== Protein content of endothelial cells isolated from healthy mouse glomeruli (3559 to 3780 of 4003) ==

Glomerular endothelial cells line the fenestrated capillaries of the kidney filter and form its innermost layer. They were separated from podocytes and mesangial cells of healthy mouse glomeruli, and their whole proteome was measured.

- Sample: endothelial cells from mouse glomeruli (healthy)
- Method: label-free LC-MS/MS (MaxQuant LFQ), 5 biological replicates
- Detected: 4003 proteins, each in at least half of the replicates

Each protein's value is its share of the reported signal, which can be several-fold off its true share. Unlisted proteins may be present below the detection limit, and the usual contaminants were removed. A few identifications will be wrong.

3559. Nsd3, Histone-lysine N-methyltransferase NSD3 [Q6P2L6] [7.5 ppm]
3560. Nelfe, Negative elongation factor E [P19426] [7.5 ppm, found in 4 of 5]
3561. Slc35a1, CMP-sialic acid transporter [Q61420] [7.5 ppm, found in 3 of 5]
3562. Elac2, Zinc phosphodiesterase ELAC protein 2 [Q80Y81] [7.5 ppm]
3563. Afap1, Actin filament-associated protein 1 [Q80YS6] [7.5 ppm, found in 4 of 5]
3564. Galnt7, N-acetylgalactosaminyltransferase 7 [Q80VA0] [7.5 ppm, found in 4 of 5]
3565. Wrnip1, ATPase WRNIP1 [Q91XU0] [7.4 ppm, found in 3 of 5]
3566. Flt4, Vascular endothelial growth factor receptor 3 [P35917] [7.4 ppm, found in 3 of 5]
3567. Man1b1, Endoplasmic reticulum mannosyl-oligosaccharide 1,2-alpha-mannosidase [A2AJ15] [7.4 ppm, found in 4 of 5]
3568. Unk, RING finger protein unkempt homolog [Q8BL48] [7.4 ppm, found in 4 of 5]
3569. Ccdc124, Coiled-coil domain-containing protein 124 [Q9D8X2] [7.4 ppm, found in 3 of 5]
3570. Mrps26, Small ribosomal subunit protein mS26 [Q80ZS3] [7.4 ppm]
3571. Prex1, Phosphatidylinositol 3,4,5-trisphosphate-dependent Rac exchanger 1 protein [Q69ZK0] [7.3 ppm]
3572. Tle3, Transducin-like enhancer protein 3 [Q08122] [7.3 ppm, found in 4 of 5]
3573. Spart, Spartin [Q8R1X6] [7.3 ppm]
3574. B3glct, Beta-1,3-glucosyltransferase [Q8BHT6] [7.3 ppm]
3575. Fbxo38, F-box only protein 38 [Q8BMI0] [7.3 ppm, found in 4 of 5]
3576. Trim21, E3 ubiquitin-protein ligase TRIM21 [Q62191] [7.3 ppm, found in 4 of 5]
3577. Cops8, COP9 signalosome complex subunit 8 [Q8VBV7] [7.3 ppm, found in 3 of 5]
3578. Rgl1, Ral guanine nucleotide dissociation stimulator-like 1 [Q60695] [7.3 ppm, found in 3 of 5]
3579. Nos1ap, Carboxyl-terminal PDZ ligand of neuronal nitric oxide synthase protein [Q9D3A8] [7.2 ppm, found in 4 of 5]
3580. B3gat3, Galactosylgalactosylxylosylprotein 3-beta-glucuronosyltransferase 3 [P58158] [7.2 ppm]
3581. Snf8, Vacuolar-sorting protein SNF8 [Q9CZ28] [7.2 ppm, found in 3 of 5]
3582. Atxn2, Ataxin-2 [O70305] [7.2 ppm, found in 3 of 5]
3583. Mlkl, Mixed lineage kinase domain-like protein [Q9D2Y4] [7.2 ppm]
3584. Crot, Peroxisomal carnitine O-octanoyltransferase [Q9DC50] [7.1 ppm, found in 3 of 5]
3585. Retreg3, Reticulophagy regulator 3 [Q9CQV4] [7.1 ppm, found in 4 of 5]
3586. Pacsin3, Protein kinase C and casein kinase II substrate protein 3 [Q99JB8] [7.1 ppm, found in 4 of 5]
3587. Pld2, Phospholipase D2 [P97813] [7.1 ppm, found in 4 of 5]
3588. Dcxr, L-xylulose reductase [Q91X52] [7 ppm, found in 3 of 5]
3589. Nbeal1, Neurobeachin like 1 [E9PYP2] [7 ppm, found in 3 of 5]
3590. Gtf2e2, General transcription factor IIE subunit 2 [Q9D902] [7 ppm]
3591. Commd2, COMM domain-containing protein 2 [Q8BXC6] [7 ppm, found in 4 of 5]
3592. Pex16, Peroxisomal membrane protein PEX16 [Q91XC9] [7 ppm, found in 4 of 5]
3593. Ncald, Neurocalcin-delta [Q91X97] [7 ppm]
3594. Bola2, BolA-like protein 2 [Q8BGS2] [7 ppm, found in 4 of 5]
3595. Arhgap25, Rho GTPase-activating protein 25 [Q8BYW1] [7 ppm, found in 3 of 5]
3596. Wbp2, WW domain-binding protein 2 [P97765] [7 ppm, found in 4 of 5]
3597. Elp2, Elongator complex protein 2 [Q91WG4] [7 ppm, found in 4 of 5]
3598. Crybg3, Beta/gamma crystallin domain-containing protein 3 [Q80W49] [7 ppm, found in 4 of 5]
3599. Kiaa2013, Uncharacterized protein KIAA2013 [Q91X21] [6.9 ppm, found in 4 of 5]
3600. Mak16, Protein MAK16 homolog [Q8BGS0] [6.9 ppm, found in 4 of 5]
3601. Ufm1, Ubiquitin-fold modifier 1 [P61961] [6.9 ppm, found in 3 of 5]
3602. Nop16, Nucleolar protein 16 [Q9CPT5] [6.9 ppm, found in 4 of 5]
3603. Armc8, Armadillo repeat-containing protein 8 [Q9DBR3] [6.9 ppm, found in 4 of 5]
3604. Gfpt1, Glutamine--fructose-6-phosphate aminotransferase [isomerizing] 1 [P47856] [6.9 ppm, found in 4 of 5]
3605. Ppp4r3b, Serine/threonine-protein phosphatase 4 regulatory subunit 3B [Q922R5] [6.9 ppm, found in 4 of 5]
3606. Thumpd3, tRNA (guanine(6)-N(2))-methyltransferase THUMP3 [P97770] [6.9 ppm, found in 4 of 5]
3607. Plekhm2, Pleckstrin homology domain-containing family M member 2 [Q80TQ5] [6.9 ppm]
3608. Smarcc1, SWI/SNF complex subunit SMARCC1 [P97496] [6.9 ppm, found in 4 of 5]
3609. Snap47, Synaptosomal-associated protein 47 [Q8R570] [6.8 ppm, found in 4 of 5]
3610. Dcun1d1, DCN1-like protein 1 [Q9QZ73] [6.8 ppm, found in 3 of 5]
3611. Plekho1, Pleckstrin homology domain-containing family O member 1 [Q9JIY0] [6.8 ppm, found in 3 of 5]
3612. H2aj/H2ac25/H2ac12/…, Histone H2A.J [Q8R1M2] [6.8 ppm, found in 3 of 5]
3613. Efhd1, EF-hand domain-containing protein D1 [Q9D4J1] [6.8 ppm, found in 4 of 5]
3614. Tubgcp2, Gamma-tubulin complex component 2 [Q921G8] [6.8 ppm, found in 4 of 5]
3615. Myo5b, Unconventional myosin-Vb [P21271] [6.8 ppm, found in 3 of 5]
3616. D2hgdh, D-2-hydroxyglutarate dehydrogenase, mitochondrial [Q8CIM3] [6.8 ppm, found in 3 of 5]
3617. Nrbp1, Nuclear receptor-binding protein [Q99J45] [6.7 ppm, found in 4 of 5]
3618. Bcl7b, B-cell CLL/lymphoma 7 protein family member B [Q921K9] [6.7 ppm, found in 3 of 5]
3619. Copz2, Coatomer subunit zeta-2 [Q9JHH9] [6.7 ppm]
3620. Inpp4a, Inositol polyphosphate-4-phosphatase type I A [E9Q9A0] [6.7 ppm, found in 4 of 5]
3621. Zc2hc1a, Zinc finger C2HC domain-containing protein 1A [Q8BJH1] [6.7 ppm, found in 3 of 5]
3622. Pde8a, High affinity cAMP-specific and IBMX-insensitive 3',5'-cyclic phosphodiesterase 8A [O88502] [6.7 ppm, found in 4 of 5]
3623. Pdcd5, Programmed cell death protein 5 [P56812] [6.7 ppm, found in 3 of 5]
3624. Clcn7, H(+)/Cl(-) exchange transporter 7 [O70496] [6.7 ppm, found in 4 of 5]
3625. Dnmt3a, DNA (cytosine-5)-methyltransferase 3A [O88508] [6.6 ppm]
3626. Poldip2, Polymerase delta-interacting protein 2 [Q91VA6] [6.6 ppm, found in 4 of 5]
3627. Ythdf2, YTH domain-containing family protein 2 [Q91YT7] [6.6 ppm]
3628. Tgoln1/Tgoln2, Trans-Golgi network integral membrane protein 1 [Q62313] [6.6 ppm, found in 4 of 5]
3629. Iscu, Iron-sulfur cluster assembly enzyme ISCU [Q9D7P6] [6.6 ppm]
3630. Kdm3b, Lysine-specific demethylase 3B [Q6ZPY7] [6.6 ppm, found in 3 of 5]
3631. Ncor2, Nuclear receptor corepressor 2 [Q9WU42] [6.6 ppm, found in 4 of 5]
3632. Rbbp6, E3 ubiquitin-protein ligase RBBP6 [P97868] [6.6 ppm, found in 4 of 5]
3633. Cd2bp2, CD2 antigen cytoplasmic tail-binding protein 2 [Q9CWK3] [6.6 ppm, found in 3 of 5]
3634. Arfgap1, ADP-ribosylation factor GTPase-activating protein 1 [Q9EPJ9] [6.6 ppm, found in 4 of 5]
3635. Q8C3W1, Uncharacterized protein C1orf198 homolog [6.6 ppm, found in 3 of 5]
3636. Hint3, Adenosine 5'-monophosphoramidase HINT3 [Q9CPS6] [6.5 ppm]
3637. Wipf1, WAS/WASL-interacting protein family member 1 [Q8K1I7] [6.5 ppm, found in 3 of 5]
3638. Dab2ip, Disabled homolog 2-interacting protein [Q3UHC7] [6.5 ppm, found in 4 of 5]
3639. Stxbp5, Syntaxin-binding protein 5 [Q8K400] [6.5 ppm, found in 4 of 5]
3640. Rwdd1, RWD domain-containing protein 1 [Q9CQK7] [6.5 ppm, found in 3 of 5]
3641. Cnot10, CCR4-NOT transcription complex subunit 10 [Q8BH15] [6.5 ppm, found in 4 of 5]
3642. Adcy9, Adenylate cyclase type 9 [P51830] [6.5 ppm, found in 4 of 5]
3643. Mdc1, Mediator of DNA damage checkpoint protein 1 [Q5PSV9] [6.5 ppm, found in 4 of 5]
3644. Atg7, Ubiquitin-like modifier-activating enzyme ATG7 [Q9D906] [6.5 ppm, found in 4 of 5]
3645. Fam107b, Protein FAM107B [Q3TGF2] [6.5 ppm, found in 3 of 5]
3646. Oard1, ADP-ribose glycohydrolase OARD1 [Q8R5F3] [6.5 ppm, found in 3 of 5]
3647. Tmf1, TATA element modulatory factor [B9EKI3] [6.5 ppm, found in 4 of 5]
3648. Stx17, Syntaxin-17 [Q9D0I4] [6.5 ppm, found in 4 of 5]
3649. Pym1, Partner of Y14 and mago [Q8CHP5] [6.5 ppm, found in 3 of 5]
3650. Pir, Pirin [Q9D711] [6.5 ppm, found in 3 of 5]
3651. Srpk1, SRSF protein kinase 1 [O70551] [6.5 ppm, found in 4 of 5]
3652. Abca7, ATP-binding cassette sub-family A member 7 [Q91V24] [6.5 ppm, found in 3 of 5]
3653. Znf148, Zinc finger protein 148 [Q61624] [6.4 ppm, found in 4 of 5]
3654. Hbs1l, HBS1-like protein [Q69ZS7] [6.4 ppm, found in 3 of 5]
3655. Rgl2, Ral guanine nucleotide dissociation stimulator-like 2 [Q61193] [6.4 ppm]
3656. Tpst2, Protein-tyrosine sulfotransferase 2 [O88856] [6.4 ppm, found in 3 of 5]
3657. Eif2s3y, Eukaryotic translation initiation factor 2 subunit 3, Y-linked [Q9Z0N2] [6.4 ppm, found in 3 of 5]
3658. Plekha5, Pleckstrin homology domain containing, family A member 5 [E9Q6H8] [6.4 ppm]
3659. Tax1bp3, Tax1-binding protein 3 [Q9DBG9] [6.4 ppm, found in 3 of 5]
3660. Zeb2, Zinc finger E-box-binding homeobox 2 [Q9R0G7] [6.4 ppm, found in 3 of 5]
3661. Ccdc102a, Coiled-coil domain-containing protein 102A [Q3TMW1] [6.4 ppm, found in 3 of 5]
3662. Dffa, DNA fragmentation factor subunit alpha [O54786] [6.4 ppm, found in 3 of 5]
3663. Mrpl48, Large ribosomal subunit protein mL48 [Q8JZS9] [6.4 ppm, found in 4 of 5]
3664. Rxra, Retinoic acid receptor RXR-alpha [P28700] [6.4 ppm, found in 4 of 5]
3665. Rida, 2-iminobutanoate/2-iminopropanoate deaminase [P52760] [6.4 ppm, found in 3 of 5]
3666. Adck1, AarF domain-containing protein kinase 1 [Q9D0L4] [6.3 ppm, found in 3 of 5]
3667. Smpdl3a, Cyclic GMP-AMP phosphodiesterase SMPDL3A [P70158] [6.3 ppm]
3668. Ndufaf2, NADH dehydrogenase [ubiquinone] 1 alpha subcomplex assembly factor 2 [Q59J78] [6.3 ppm, found in 3 of 5]
3669. Kat6a, Histone acetyltransferase KAT6A [Q8BZ21] [6.3 ppm]
3670. Tlr3, Toll-like receptor 3 [Q99MB1] [6.3 ppm, found in 4 of 5]
3671. Cdk7, Cyclin-dependent kinase 7 [Q03147] [6.3 ppm]
3672. Nln, Neurolysin, mitochondrial [Q91YP2] [6.3 ppm]
3673. Gna12, Guanine nucleotide-binding protein subunit alpha-12 [P27600] [6.3 ppm]
3674. Cog7, Conserved oligomeric Golgi complex subunit 7 [Q3UM29] [6.3 ppm, found in 3 of 5]
3675. Zfp384, Zinc finger protein 384 [D3YX49] [6.2 ppm, found in 4 of 5]
3676. Tmbim6, Bax inhibitor 1 [Q9D2C7] [6.2 ppm, found in 3 of 5]
3677. Stx5, Syntaxin-5 [Q8K1E0] [6.2 ppm, found in 4 of 5]
3678. Ubr2, E3 ubiquitin-protein ligase UBR2 [Q6WKZ8] [6.2 ppm, found in 3 of 5]
3679. Ccdc137, Coiled-coil domain-containing protein 137 [Q8R0K4] [6.2 ppm, found in 4 of 5]
3680. Klf13, Krueppel-like factor 13 [Q9JJZ6] [6.2 ppm, found in 4 of 5]
3681. Zmym2, Zinc finger MYM-type protein 2 [Q9CU65] [6.2 ppm]
3682. Smurf2, E3 ubiquitin-protein ligase SMURF2 [A2A5Z6] [6.2 ppm, found in 3 of 5]
3683. Ccdc91, Coiled-coil domain-containing protein 91 [Q9D8L5] [6.2 ppm, found in 3 of 5]
3684. Zdhhc17, Palmitoyltransferase ZDHHC17 [Q80TN5] [6.1 ppm, found in 4 of 5]
3685. Tax1bp1, Tax1-binding protein 1 homolog [Q3UKC1] [6.1 ppm, found in 4 of 5]
3686. Ints10, Integrator complex subunit 10 [Q8K2A7] [6.1 ppm, found in 4 of 5]
3687. Nsrp1, Nuclear speckle splicing regulatory protein 1 [Q5NCR9] [6.1 ppm, found in 3 of 5]
3688. Yap1, Transcriptional coactivator YAP1 [P46938] [6.1 ppm, found in 3 of 5]
3689. Ints8, Integrator complex subunit 8 [Q80V86] [6.1 ppm]
3690. Dap3, Small ribosomal subunit protein mS29 [Q9ER88] [6.1 ppm]
3691. Cmss1, Protein CMSS1 [Q9CZT6] [6.1 ppm, found in 4 of 5]
3692. Scarb1, Scavenger receptor class B member 1 [Q61009] [6.1 ppm, found in 4 of 5]
3693. Brd7, Bromodomain-containing protein 7 [O88665] [6 ppm, found in 4 of 5]
3694. Lgals8, Galectin-8 [Q9JL15] [6 ppm]
3695. Nt5c3a, Cytosolic 5'-nucleotidase 3A [Q9D020] [6 ppm]
3696. Cnnm3, Metal transporter CNNM3 [Q32NY4] [6 ppm, found in 4 of 5]
3697. Rab34, Ras-related protein Rab-34 [Q64008] [6 ppm, found in 4 of 5]
3698. Stambp, STAM-binding protein [Q9CQ26] [6 ppm, found in 3 of 5]
3699. Tex10, Testis-expressed protein 10 [Q3URQ0] [6 ppm]
3700. Commd9, COMM domain-containing protein 9 [Q8K2Q0] [5.9 ppm, found in 4 of 5]
3701. Fam76a, Protein FAM76A [Q922G2] [5.9 ppm, found in 4 of 5]
3702. Rnf2, E3 ubiquitin-protein ligase RING2 [Q9CQJ4] [5.9 ppm, found in 4 of 5]
3703. Tapbpl, Tapasin-related protein [Q8VD31] [5.9 ppm, found in 4 of 5]
3704. Ciao1, Probable cytosolic iron-sulfur protein assembly protein CIAO1 [Q99KN2] [5.9 ppm, found in 3 of 5]
3705. Tmcc2, Transmembrane and coiled-coil domains protein 2 [Q80W04] [5.9 ppm, found in 3 of 5]
3706. Optn, Optineurin [Q8K3K8] [5.9 ppm, found in 3 of 5]
3707. Klc2, Kinesin light chain [D3YXZ3] [5.9 ppm, found in 4 of 5]
3708. Wdr77, Methylosome protein WDR77 [Q99J09] [5.9 ppm, found in 4 of 5]
3709. Angel2, Protein angel homolog 2 [Q8K1C0] [5.9 ppm, found in 4 of 5]
3710. Fry, Protein furry homolog [E9Q8I9] [5.8 ppm, found in 3 of 5]
3711. Hdhd3, Haloacid dehalogenase-like hydrolase domain-containing protein 3 [Q9CYW4] [5.8 ppm, found in 3 of 5]
3712. Kif1b, Kinesin-like protein KIF1B [Q60575] [5.8 ppm, found in 4 of 5]
3713. Exosc2, Exosome complex component RRP4 [Q8VBV3] [5.8 ppm, found in 4 of 5]
3714. Rab43, Ras-related protein Rab-43 [Q8CG50] [5.8 ppm, found in 3 of 5]
3715. Dynlrb1, Dynein light chain roadblock-type 1 [P62627] [5.8 ppm, found in 3 of 5]
3716. Ogfr, Opioid growth factor receptor [Q99PG2] [5.8 ppm, found in 4 of 5]
3717. Vsig10, V-set and immunoglobulin domain-containing protein 10 [D3YX43] [5.8 ppm, found in 4 of 5]
3718. Lrrk2, Leucine-rich repeat serine/threonine-protein kinase 2 [Q5S006] [5.8 ppm, found in 4 of 5]
3719. Arhgdib, Rho GDP-dissociation inhibitor 2 [Q61599] [5.8 ppm, found in 4 of 5]
3720. Morf4l2, Mortality factor 4-like protein 2 [Q9R0Q4] [5.8 ppm, found in 4 of 5]
3721. Nudt9, ADP-ribose pyrophosphatase, mitochondrial [Q8BVU5] [5.8 ppm, found in 4 of 5]
3722. Fto, Alpha-ketoglutarate-dependent dioxygenase FTO [Q8BGW1] [5.7 ppm]
3723. Echdc1, Ethylmalonyl-CoA decarboxylase [Q9D9V3] [5.7 ppm]
3724. Gbp3, Guanylate-binding protein 3 [Q61107] [5.7 ppm, found in 3 of 5]
3725. Fgfr1op2, FGFR1 oncogene partner 2 homolog [Q9CRA9] [5.7 ppm, found in 4 of 5]
3726. Ankhd1, Ankyrin repeat and KH domain containing 1 [E9Q1M6] [5.7 ppm, found in 3 of 5]
3727. Pcdh12, Protocadherin-12 [O55134] [5.7 ppm, found in 4 of 5]
3728. Trmt2a, tRNA (uracil-5-)-methyltransferase homolog A [Q8BNV1] [5.7 ppm]
3729. Man2b2, Epididymis-specific alpha-mannosidase [O54782] [5.7 ppm, found in 4 of 5]
3730. Daam1, Disheveled-associated activator of morphogenesis 1 [Q8BPM0] [5.7 ppm, found in 4 of 5]
3731. Dhx35, Probable ATP-dependent RNA helicase DHX35 [Q8K1G9] [5.7 ppm, found in 4 of 5]
3732. Agpat1, 1-acyl-sn-glycerol-3-phosphate acyltransferase alpha [O35083] [5.6 ppm, found in 3 of 5]
3733. Exosc4, Exosome complex component RRP41 [Q921I9] [5.6 ppm, found in 3 of 5]
3734. Dnttip1, Deoxynucleotidyltransferase terminal-interacting protein 1 [Q99LB0] [5.6 ppm, found in 3 of 5]
3735. Parl, Presenilin-associated rhomboid-like protein, mitochondrial [Q5XJY4] [5.6 ppm, found in 4 of 5]
3736. Malt1, Mucosa-associated lymphoid tissue lymphoma translocation protein 1 homolog [Q2TBA3] [5.6 ppm]
3737. Fam91a1, Protein FAM91A1 [Q3UVG3] [5.6 ppm]
3738. Smg6, Telomerase-binding protein EST1A [P61406] [5.6 ppm]
3739. Lama3, Laminin subunit alpha-3 [Q61789] [5.6 ppm, found in 3 of 5]
3740. Pex5, Peroxisomal targeting signal 1 receptor [O09012] [5.6 ppm, found in 4 of 5]
3741. Man2b1, Lysosomal alpha-mannosidase [O09159] [5.6 ppm]
3742. Fbxo3, F-box only protein 3 [Q9DC63] [5.6 ppm]
3743. Tubg1/Tubg2, Tubulin gamma-1 chain [P83887] [5.6 ppm, found in 3 of 5]
3744. Gpatch11, G patch domain-containing protein 11 [Q3UFS4] [5.6 ppm, found in 4 of 5]
3745. Slc9a6, Sodium/hydrogen exchanger 6 [A1L3P4] [5.6 ppm, found in 3 of 5]
3746. Ranbp10, Ran-binding protein 10 [Q6VN19] [5.6 ppm, found in 3 of 5]
3747. Parn, Poly(A)-specific ribonuclease PARN [Q8VDG3] [5.6 ppm, found in 4 of 5]
3748. Nr2f2, COUP transcription factor 2 [P43135] [5.5 ppm, found in 3 of 5]
3749. Maip1, m-AAA protease-interacting protein 1, mitochondrial [Q8BHE8] [5.5 ppm]
3750. Dock4, Dedicator of cytokinesis protein 4 [P59764] [5.5 ppm]
3751. Ak1, Adenylate kinase isoenzyme 1 [Q9R0Y5] [5.5 ppm]
3752. Hao2, 2-Hydroxyacid oxidase 2 [Q9NYQ2] [5.5 ppm, found in 3 of 5]
3753. Spryd4, SPRY domain-containing protein 4 [Q91WK1] [5.5 ppm, found in 3 of 5]
3754. Exosc7, Exosome complex exonuclease RRP42 [Q9D0M0] [5.5 ppm, found in 3 of 5]
3755. Prpsap2, Phosphoribosyl pyrophosphate synthase-associated protein 2 [Q8R574] [5.5 ppm, found in 4 of 5]
3756. Lclat1, Lysocardiolipin acyltransferase 1 [Q3UN02] [5.5 ppm, found in 3 of 5]
3757. Mug1, Murinoglobulin-1 [P28665] [5.4 ppm, found in 3 of 5]
3758. Ube2j1, Ubiquitin-conjugating enzyme E2 J1 [Q9JJZ4] [5.4 ppm, found in 3 of 5]
3759. Brap, BRCA1-associated protein [Q99MP8] [5.4 ppm, found in 4 of 5]
3760. Tspan13, Tetraspanin-13 [Q9D8C2] [5.4 ppm, found in 3 of 5]
3761. Scaf1, Splicing factor, arginine/serine-rich 19 [Q5U4C3] [5.3 ppm, found in 4 of 5]
3762. Trim24, Transcription intermediary factor 1-alpha [Q64127] [5.3 ppm, found in 4 of 5]
3763. Mta3, Metastasis-associated protein MTA3 [Q924K8] [5.3 ppm, found in 4 of 5]
3764. Wdr36, WD repeat domain 36 [Q3TA68] [5.3 ppm, found in 3 of 5]
3765. Agpat5, 1-acyl-sn-glycerol-3-phosphate acyltransferase epsilon [Q9D1E8] [5.3 ppm, found in 3 of 5]
3766. Llgl2, LLGL scribble cell polarity complex component 2 [Q3TJ91] [5.2 ppm, found in 4 of 5]
3767. Prkcd, Protein kinase C delta type [P28867] [5.2 ppm, found in 4 of 5]
3768. Exoc3l1, Exocyst complex component 3-like protein [Q8BI71] [5.2 ppm, found in 3 of 5]
3769. Acp2, Lysosomal acid phosphatase [P24638] [5.2 ppm, found in 4 of 5]
3770. Necap1, Adaptin ear-binding coat-associated protein 1 [Q9CR95] [5.2 ppm, found in 4 of 5]
3771. Dis3l2, DIS3-like exonuclease 2 [Q8CI75] [5.2 ppm, found in 3 of 5]
3772. Edc3, Enhancer of mRNA-decapping protein 3 [Q8K2D3] [5.1 ppm]
3773. Tvp23b, Golgi apparatus membrane protein TVP23 homolog B [Q9D8T4] [5.1 ppm, found in 3 of 5]
3774. Skic2, Superkiller complex protein 2 [Q6NZR5] [5.1 ppm, found in 3 of 5]
3775. Ndufaf1, Complex I intermediate-associated protein 30, mitochondrial [Q9CWX2] [5.1 ppm, found in 3 of 5]
3776. Fam120c, Constitutive coactivator of PPAR-gamma-like protein 2 [Q8C3F2] [5.1 ppm, found in 3 of 5]
3777. Psen1, Presenilin-1 [P49769] [5 ppm, found in 3 of 5]
3778. Diaph2, Protein diaphanous homolog 2 [O70566] [5 ppm, found in 3 of 5]
3779. Ccdc86, Coiled-coil domain-containing protein 86 [Q9JJ89] [5 ppm]
3780. Lrp2, Low-density lipoprotein receptor-related protein 2 [A2ARV4] [5 ppm, found in 3 of 5]